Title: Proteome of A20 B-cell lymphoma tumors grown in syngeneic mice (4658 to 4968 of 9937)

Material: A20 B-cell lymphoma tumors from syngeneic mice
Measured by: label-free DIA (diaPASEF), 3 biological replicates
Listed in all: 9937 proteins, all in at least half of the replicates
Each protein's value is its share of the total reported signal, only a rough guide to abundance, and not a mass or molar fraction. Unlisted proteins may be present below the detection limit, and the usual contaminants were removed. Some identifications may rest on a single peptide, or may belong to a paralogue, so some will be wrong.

Gtf2ird2 (General transcription factor II-I repeat domain-containing protein 2): 17 ppm; Pou2f1 (POU domain, class 2, transcription factor 1): 17 ppm; Serpina6 (Corticosteroid-binding globulin): 17 ppm; Ascc1 (Activating signal cointegrator 1 complex subunit 1): 17 ppm; Mtmr6 (Phosphatidylinositol-3,5-bisphosphate 3-phosphatase MTMR6): 17 ppm; Plch1 (1-phosphatidylinositol 4,5-bisphosphate phosphodiesterase eta-1): 17 ppm; Bcas3 (BCAS3 microtubule associated cell migration factor): 17 ppm; Gins2 (DNA replication complex GINS protein PSF2): 17 ppm; Ppfibp2 (Liprin-beta-2): 17 ppm; Arfip2 (Arfaptin-2): 17 ppm; Chm (Rab proteins geranylgeranyltransferase component A 1): 17 ppm; Stard7 (StAR-related lipid transfer protein 7, mitochondrial): 17 ppm; Camk1d (Calcium/calmodulin-dependent protein kinase type 1D): 17 ppm; Ext2 (Exostosin-2): 17 ppm; Trim24 (Transcription intermediary factor 1-alpha): 17 ppm; Nme7 (Nucleoside diphosphate kinase homolog 7): 17 ppm; Tssc4 (U5 small nuclear ribonucleoprotein TSSC4): 17 ppm; Sys1 (Protein SYS1 homolog): 17 ppm; Tns1 (Tensin-1): 17 ppm; Q3TQI7 (Splicing factor C9orf78 homolog): 17 ppm; Amdhd2 (N-acetylglucosamine-6-phosphate deacetylase): 17 ppm; Nrde2 (Nuclear exosome regulator NRDE2): 17 ppm; Rps6ka1 (Ribosomal protein S6 kinase alpha-1): 17 ppm; C1qa (Complement C1q subcomponent subunit A): 17 ppm; Ptpmt1 (Phosphatidylglycerophosphatase and protein-tyrosine phosphatase 1): 17 ppm; Mettl14 (N(6)-adenosine-methyltransferase non-catalytic subunit METTL14): 17 ppm; Sorl1 (Sortilin-related receptor): 17 ppm; Supt7l (STAGA complex 65 subunit gamma): 17 ppm.
Atp5if1 (ATPase inhibitor, mitochondrial): 17 ppm; Sun1 (SUN domain-containing protein 1): 17 ppm; Gan (Gigaxonin): 17 ppm; Ormdl1 (ORM1-like protein 1): 17 ppm; Afdn (Afadin): 17 ppm; Fbln2 (Fibulin-2): 17 ppm; Gramd1a (Protein Aster-A): 17 ppm; Blm (RecQ-like DNA helicase BLM): 17 ppm; Hemk2 (Methyltransferase HEMK2): 17 ppm; Rdh13 (Retinol dehydrogenase 13): 17 ppm; Pawr (PRKC apoptosis WT1 regulator protein): 17 ppm; Siae (Sialate O-acetylesterase): 17 ppm; Anapc2 (Anaphase-promoting complex subunit 2): 17 ppm; Pptc7 (Protein phosphatase PTC7 homolog): 17 ppm; Sec16a (Protein transport protein Sec16A): 17 ppm; Itfg1 (T-cell immunomodulatory protein): 17 ppm; Mis18bp1 (Mis18-binding protein 1): 17 ppm; Tk1 (Thymidine kinase, cytosolic): 17 ppm; Slc49a4 (Solute carrier family 49 member 4): 16 ppm; Lrba (Lipopolysaccharide-responsive and beige-like anchor protein): 16 ppm; Gramd4 (GRAM domain-containing protein 4): 16 ppm; Sdf2 (Stromal cell-derived factor 2): 16 ppm; Pten (Phosphatidylinositol 3,4,5-trisphosphate 3-phosphatase and dual-specificity protein phosphatase PTEN): 16 ppm; Glipr1 (Glioma pathogenesis-related protein 1): 16 ppm; Chmp7 (Charged multivesicular body protein 7): 16 ppm; Prrc2a (Protein PRRC2A): 16 ppm; Plxna1 (Plexin-A1): 16 ppm; Gdap2 (Ganglioside-induced differentiation-associated protein 2): 16 ppm.
Ndufaf5 (Arginine-hydroxylase NDUFAF5, mitochondrial): 16 ppm; Cbll1 (E3 ubiquitin-protein ligase Hakai): 16 ppm; Rpusd2 (Pseudouridylate synthase RPUSD2): 16 ppm; Dmac2l (ATP synthase subunit s, mitochondrial): 16 ppm; Nagpa (N-acetylglucosamine-1-phosphodiester alpha-N-acetylglucosaminidase): 16 ppm; Rab12 (Ras-related protein Rab-12): 16 ppm; Dmd (Dystrophin): 16 ppm; Pdpr (Pyruvate dehydrogenase phosphatase regulatory subunit, mitochondrial): 16 ppm; Clk3 (Dual specificity protein kinase CLK3): 16 ppm; Cox7a1 (Cytochrome c oxidase subunit 7A1, mitochondrial): 16 ppm; Cdk16 (Cyclin-dependent kinase 16): 16 ppm; Txndc16 (Thioredoxin domain-containing protein 16): 16 ppm; Elmod2 (ELMO domain-containing protein 2): 16 ppm; Adi1 (Acireductone dioxygenase): 16 ppm; Trabd (TraB domain-containing protein): 16 ppm; Pus7l (Pseudouridylate synthase PUS7L): 16 ppm; Mafg (Transcription factor MafG): 16 ppm; Chd8 (Chromodomain-helicase-DNA-binding protein 8): 16 ppm; Traf3ip3 (TRAF3-interacting JNK-activating modulator): 16 ppm; Reep6 (Receptor expression-enhancing protein 6): 16 ppm; Zyx (Zyxin): 16 ppm; Exosc5 (Exosome complex component RRP46): 16 ppm; Cpq (Carboxypeptidase Q): 16 ppm; Tut7 (Terminal uridylyltransferase 7): 16 ppm; Fkbp9 (Peptidyl-prolyl cis-trans isomerase FKBP9): 16 ppm; Washc2 (WASH complex subunit 2): 16 ppm; Bend3 (BEN domain-containing protein 3): 16 ppm; Tgfbr1 (TGF-beta receptor type-1): 16 ppm.
Smyd2 (N-lysine methyltransferase SMYD2): 16 ppm; Ugcg (Ceramide glucosyltransferase): 16 ppm; Arfrp1 (ADP-ribosylation factor-related protein 1): 16 ppm; Prrc2c (Protein PRRC2C): 16 ppm; Ddhd2 (Triacylglycerol hydrolase DDHD2): 16 ppm; Cant1 (Soluble calcium-activated nucleotidase 1): 16 ppm; Get4 (Golgi to ER traffic protein 4 homolog): 16 ppm; Ssh3 (Protein phosphatase Slingshot homolog 3): 16 ppm; Chmp3 (Charged multivesicular body protein 3): 16 ppm; Med24 (Mediator of RNA polymerase II transcription subunit 24): 16 ppm; Phf14 (PHD finger protein 14): 16 ppm; Cenpk (Centromere protein K): 16 ppm; P33monox (Putative monooxygenase p33MONOX): 16 ppm; Ube2b (Ubiquitin-conjugating enzyme E2 B): 16 ppm; Steap3 (Metalloreductase STEAP3): 16 ppm; Alg6 (Dolichyl pyrophosphate Man9GlcNAc2 alpha-1,3-glucosyltransferase): 16 ppm; Acd (Adrenocortical dysplasia protein): 16 ppm; Cwf19l2 (CWF19-like protein 2): 16 ppm; Cc2d1a (Coiled-coil and C2 domain-containing protein 1A): 16 ppm; Ccdc50 (Coiled-coil domain-containing protein 50): 16 ppm; Stxbp1 (Syntaxin-binding protein 1): 16 ppm; Maea (E3 ubiquitin-protein transferase MAEA): 16 ppm; Racgap1 (Rac GTPase-activating protein 1): 16 ppm; Kat2a (Histone acetyltransferase KAT2A): 16 ppm; Fastkd5 (FAST kinase domain-containing protein 5, mitochondrial): 16 ppm; Sos1 (Son of sevenless homolog 1): 16 ppm; Ggps1 (Geranylgeranyl pyrophosphate synthase): 16 ppm; Gla (Alpha-galactosidase A): 16 ppm.
Slc38a10 (Solute carrier family 38 member 10): 16 ppm; Pfkfb4 (6-phosphofructo-2-kinase/fructose-2,6-bisphosphatase 4): 16 ppm; Znfx1 (NFX1-type zinc finger-containing protein 1): 16 ppm; Ireb2 (Iron-responsive element-binding protein 2): 16 ppm; Eml3 (Echinoderm microtubule-associated protein-like 3): 16 ppm; Tmem63b (Mechanosensitive cation channel TMEM63B): 16 ppm; Rab31 (Ras-related protein Rab-31): 16 ppm; Exoc1 (Exocyst complex component 1): 16 ppm; Mis12 (Protein MIS12 homolog): 16 ppm; Cog3 (Conserved oligomeric Golgi complex subunit 3): 16 ppm; Selenbp1 (Methanethiol oxidase): 16 ppm; Rbpj (Recombining binding protein suppressor of hairless): 16 ppm; Pdzd8 (PDZ domain-containing protein 8): 16 ppm; Trim21 (E3 ubiquitin-protein ligase TRIM21): 16 ppm; Slc27a1 (Long-chain fatty acid transport protein 1): 16 ppm; Stambp (STAM-binding protein): 16 ppm; Mitd1 (MIT domain-containing protein 1): 16 ppm; DSCC1 (Sister chromatid cohesion protein DCC1): 16 ppm; Dguok (Deoxyguanosine kinase, mitochondrial): 16 ppm; Pou2af1 (POU domain class 2-associating factor 1): 16 ppm; Cyp1b1 (Cytochrome P450 1B1): 16 ppm; Agpat2 (1-acyl-sn-glycerol-3-phosphate acyltransferase beta): 16 ppm; Med25 (Mediator of RNA polymerase II transcription subunit 25): 16 ppm; Gcc1 (GRIP and coiled-coil domain-containing protein 1): 16 ppm; Rfk (Riboflavin kinase): 16 ppm; Arhgef15 (Rho guanine nucleotide exchange factor 15): 16 ppm; Dsn1 (Kinetochore-associated protein DSN1 homolog): 16 ppm; Pax5 (Paired box protein Pax-5): 16 ppm.
Trappc9 (Trafficking protein particle complex subunit 9): 16 ppm; Nedd9 (Enhancer of filamentation 1): 16 ppm; Atf1 (Cyclic AMP-dependent transcription factor ATF-1): 16 ppm; Ralgapb (Ral GTPase-activating protein subunit beta): 16 ppm; Rhbdd1 (Rhomboid-related protein 4): 16 ppm; Arg2 (Arginase-2, mitochondrial): 16 ppm; Lamb3 (Laminin subunit beta-3): 16 ppm; Srfbp1 (Serum response factor-binding protein 1): 16 ppm; Stk11ip (Serine/threonine-protein kinase 11-interacting protein): 16 ppm; Wdr20 (WD repeat-containing protein 20): 16 ppm; Sirt1 (NAD-dependent protein deacetylase sirtuin-1): 16 ppm; Ubiad1 (UbiA prenyltransferase domain-containing protein 1): 16 ppm; Mon1b (Vacuolar fusion protein MON1 homolog B): 16 ppm; Nudt19 (Acyl-coenzyme A diphosphatase NUDT19): 16 ppm; Ggact (Gamma-glutamylaminecyclotransferase): 16 ppm; Gpalpp1 (GPALPP motifs-containing protein 1): 16 ppm; Kdm5c (Lysine-specific demethylase 5C): 15 ppm; Gpam (Glycerol-3-phosphate acyltransferase 1, mitochondrial): 15 ppm; Pcnx4 (Pecanex-like protein 4): 15 ppm; Tlk1 (Serine/threonine-protein kinase tousled-like 1): 15 ppm; Tut1 (Speckle targeted PIP5K1A-regulated poly(A) polymerase): 15 ppm; Prpf18 (Pre-mRNA-splicing factor 18): 15 ppm; Isca1 (Iron-sulfur cluster assembly 1 homolog, mitochondrial): 15 ppm; Pwwp3a (PWWP domain-containing DNA repair factor 3A): 15 ppm; Cdkn2a (Cyclin-dependent kinase inhibitor 2A): 15 ppm; Dnmt3c (DNA (cytosine-5)-methyltransferase 3C): 15 ppm; Gabarap (Gamma-aminobutyric acid receptor-associated protein): 15 ppm; Zc3h10 (Zinc finger CCCH domain-containing protein 10): 15 ppm.
Cox14 (Cytochrome c oxidase assembly protein COX14): 15 ppm; Nsmce2 (E3 SUMO-protein ligase NSE2): 15 ppm; Dlgap5 (Disks large-associated protein 5): 15 ppm; Hsf1 (Heat shock factor protein 1): 15 ppm; Slc25a36 (Solute carrier family 25 member 36): 15 ppm; B4galt1 (Beta-1,4-galactosyltransferase 1): 15 ppm; Ralbp1 (RalA-binding protein 1): 15 ppm; Bud13 (BUD13 homolog): 15 ppm; Psme3ip1 (PSME3-interacting protein): 15 ppm; Brap (BRCA1-associated protein): 15 ppm; Bdh1 (D-beta-hydroxybutyrate dehydrogenase, mitochondrial): 15 ppm; Zcchc17 (Zinc finger CCHC domain-containing protein 17): 15 ppm; Msra (Mitochondrial peptide methionine sulfoxide reductase): 15 ppm; Pla2g15 (Lysosomal phospholipase A and acyltransferase): 15 ppm; Znf830 (Zinc finger protein 830): 15 ppm; Gpr89 (Golgi pH regulator): 15 ppm; Arl5a (ADP-ribosylation factor-like protein 5A): 15 ppm; Ube2d1 (Ubiquitin-conjugating enzyme E2 D1): 15 ppm; Cert1 (Ceramide transfer protein): 15 ppm; Acox1 (Peroxisomal acyl-coenzyme A oxidase 1): 15 ppm; Atg2a (Autophagy-related protein 2 homolog A): 15 ppm; Zzef1 (Zinc finger ZZ-type and EF-hand domain-containing protein 1): 15 ppm; P2rx7 (P2X purinoceptor 7): 15 ppm; Hectd3 (E3 ubiquitin-protein ligase HECTD3): 15 ppm; Spata9 (Spermatogenesis-associated protein 9): 15 ppm; Ube2f (NEDD8-conjugating enzyme UBE2F): 15 ppm; Kctd10 (BTB/POZ domain-containing adapter for CUL3-mediated RhoA degradation protein 3): 15 ppm; Atp6v0c (V-type proton ATPase 16 kDa proteolipid subunit c): 15 ppm.
Orc6 (Origin recognition complex subunit 6): 15 ppm; Syap1 (Synapse-associated protein 1): 15 ppm; Pbxip1 (Pre-B-cell leukemia transcription factor-interacting protein 1): 15 ppm; Fhip2a (FHF complex subunit HOOK interacting protein 2A): 15 ppm; Nr3c1 (Glucocorticoid receptor): 15 ppm; Apobec1 (C->U-editing enzyme APOBEC-1): 15 ppm; Zdhhc6 (Palmitoyltransferase ZDHHC6): 15 ppm; Prkci (Protein kinase C iota type): 15 ppm; Bst1 (ADP-ribosyl cyclase/cyclic ADP-ribose hydrolase 2): 15 ppm; Ncaph2 (Condensin-2 complex subunit H2): 15 ppm; Tarbp2 (RISC-loading complex subunit TARBP2): 15 ppm; Tmf1 (TATA element modulatory factor): 15 ppm; C2cd2l (Phospholipid transfer protein C2CD2L): 15 ppm; Q91V76 (Ester hydrolase C11orf54 homolog): 15 ppm; Aspm (Abnormal spindle-like microcephaly-associated protein homolog): 15 ppm; Mcoln2 (Mucolipin-2): 15 ppm; Pvalb (Parvalbumin alpha): 15 ppm; Gba2 (Non-lysosomal glucosylceramidase): 15 ppm; Sbno2 (Protein strawberry notch homolog 2): 15 ppm; Dgcr8 (Microprocessor complex subunit DGCR8): 15 ppm; Bud23 (18S rRNA (guanine-N(7))-methyltransferase): 15 ppm; Tsen34 (tRNA-splicing endonuclease subunit Sen34): 15 ppm; Tmem177 (Transmembrane protein 177): 15 ppm; Brd9 (Bromodomain-containing protein 9): 15 ppm; Ak1 (Adenylate kinase isoenzyme 1): 15 ppm; Gxylt1 (Glucoside xylosyltransferase 1): 15 ppm; Wdr45 (WD repeat domain phosphoinositide-interacting protein 4): 15 ppm; Adgra3 (Adhesion G protein-coupled receptor A3): 15 ppm.
Ankzf1 (tRNA endonuclease ANKZF1): 15 ppm; Plscr3 (Phospholipid scramblase 3): 15 ppm; Usp33 (Ubiquitin carboxyl-terminal hydrolase 33): 15 ppm; Abcg2 (Broad substrate specificity ATP-binding cassette transporter ABCG2): 15 ppm; Scrn2 (Secernin-2): 15 ppm; Haus1 (HAUS augmin-like complex subunit 1): 15 ppm; Pias1 (E3 SUMO-protein ligase PIAS1): 15 ppm; Cps1 (Carbamoyl-phosphate synthase [ammonia], mitochondrial): 15 ppm; Ska2 (SKA complex subunit 2): 15 ppm; Rad54l (DNA repair and recombination protein RAD54-like): 15 ppm; P01634 (Ig kappa chain V-V region MOPC 21): 15 ppm, found in 2 of 3; Gabpb2 (GA-binding protein subunit beta-2): 15 ppm; Stxbp5 (Syntaxin-binding protein 5): 15 ppm; Kptn (KICSTOR complex protein kaptin): 15 ppm; Nlrx1 (NLR family member X1): 15 ppm; Pxmp4 (Peroxisomal membrane protein 4): 15 ppm; Inpp1 (Inositol polyphosphate 1-phosphatase): 15 ppm; Zdhhc17 (Palmitoyltransferase ZDHHC17): 15 ppm; Gmeb2 (Glucocorticoid modulatory element-binding protein 2): 15 ppm; Pcolce (Procollagen C-endopeptidase enhancer 1): 15 ppm; Znf511 (Zinc finger protein 511): 15 ppm; Fyn (Tyrosine-protein kinase Fyn): 15 ppm; Nfatc2ip (NFATC2-interacting protein): 15 ppm; Hspa1l (Heat shock 70 kDa protein 1-like): 15 ppm; Cdc42bpa (Serine/threonine-protein kinase MRCK alpha): 15 ppm; Rab3d (Ras-related protein Rab-3D): 15 ppm; Glrx2 (Glutaredoxin-2, mitochondrial): 15 ppm; Ube2g1 (Ubiquitin-conjugating enzyme E2 G1): 15 ppm.
Dynlt2b (Dynein light chain Tctex-type protein 2B): 15 ppm; Egln1 (Egl nine homolog 1): 15 ppm; Cox15 (Heme A synthase COX15): 15 ppm; Parp3 (Protein mono-ADP-ribosyltransferase PARP3): 15 ppm; Pex13 (Peroxisomal membrane protein PEX13): 15 ppm; Slc25a42 (Mitochondrial coenzyme A transporter SLC25A42): 15 ppm; Fgl2 (Fibroleukin): 15 ppm; Zftraf1 (Zinc finger TRAF-type-containing protein 1): 15 ppm; Ddx11 (ATP-dependent DNA helicase DDX11): 15 ppm; Slc25a25 (Mitochondrial adenyl nucleotide antiporter SLC25A25): 15 ppm; Klkb1 (Plasma kallikrein): 15 ppm; Cog1 (Conserved oligomeric Golgi complex subunit 1): 15 ppm; Ibtk (Inhibitor of Bruton tyrosine kinase): 15 ppm; Cnep1r1 (Nuclear envelope phosphatase-regulatory subunit 1): 15 ppm; Mrpl57 (Large ribosomal subunit protein mL63): 15 ppm; Pcif1 (mRNA (2'-O-methyladenosine-N(6)-)-methyltransferase): 15 ppm; Hmg20a (High mobility group protein 20A): 15 ppm; Clcn7 (H(+)/Cl(-) exchange transporter 7): 15 ppm; Nmt2 (Glycylpeptide N-tetradecanoyltransferase 2): 15 ppm; Pikfyve (1-phosphatidylinositol 3-phosphate 5-kinase): 15 ppm; Galnt12 (Polypeptide N-acetylgalactosaminyltransferase 12): 15 ppm; Rab23 (Ras-related protein Rab-23): 15 ppm; Sphk2 (Sphingosine kinase 2): 14 ppm; Pi4k2b (Phosphatidylinositol 4-kinase type 2-beta): 14 ppm; Hook3 (Protein Hook homolog 3): 14 ppm; Itga7 (Integrin alpha-7): 14 ppm; Sdhaf2 (Succinate dehydrogenase assembly factor 2, mitochondrial): 14 ppm; Usp48 (Ubiquitin carboxyl-terminal hydrolase 48): 14 ppm.
Actr8 (Actin-related protein 8): 14 ppm; Txnip (Thioredoxin-interacting protein): 14 ppm; Itm2b (Integral membrane protein 2B): 14 ppm; Herpud1 (Homocysteine-responsive endoplasmic reticulum-resident ubiquitin-like domain member 1 protein): 14 ppm; Ly6c1 (Lymphocyte antigen 6C1): 14 ppm; Fiz1 (Flt3-interacting zinc finger protein 1): 14 ppm; Nudt2 (Bis(5'-nucleosyl)-tetraphosphatase [asymmetrical]): 14 ppm; Engase (Cytosolic endo-beta-N-acetylglucosaminidase): 14 ppm; Dgke (Diacylglycerol kinase epsilon): 14 ppm; Wdr81 (WD repeat-containing protein 81): 14 ppm; Inhca (Inhibitor of carbonic anhydrase): 14 ppm; Usp16 (Ubiquitin carboxyl-terminal hydrolase 16): 14 ppm; Capn7 (Calpain-7): 14 ppm; Abi3 (ABI gene family member 3): 14 ppm; Exoc2 (Exocyst complex component 2): 14 ppm; Fcgr1 (High affinity immunoglobulin gamma Fc receptor I): 14 ppm; Cog8 (Conserved oligomeric Golgi complex subunit 8): 14 ppm; Oard1 (ADP-ribose glycohydrolase OARD1): 14 ppm; Poglut2 (Protein O-glucosyltransferase 2): 14 ppm; R3hdm4 (R3H domain-containing protein 4): 14 ppm; Ogn (Mimecan): 14 ppm; Zbp1 (Z-DNA-binding protein 1): 14 ppm; Mmp12 (Macrophage metalloelastase): 14 ppm; Zswim8 (Zinc finger SWIM domain-containing protein 8): 14 ppm; Maz (Myc-associated zinc finger protein): 14 ppm; Cyp2d11 (Cytochrome P450 2D11): 14 ppm; Tprg1l (Tumor protein p63-regulated gene 1-like protein): 14 ppm; Cep170 (Centrosomal protein of 170 kDa): 14 ppm.
Hip1 (Huntingtin-interacting protein 1): 14 ppm; Ciao2b (Cytosolic iron-sulfur assembly component 2B): 14 ppm; Pnpla5 (Patatin-like phospholipase domain-containing protein 5): 14 ppm.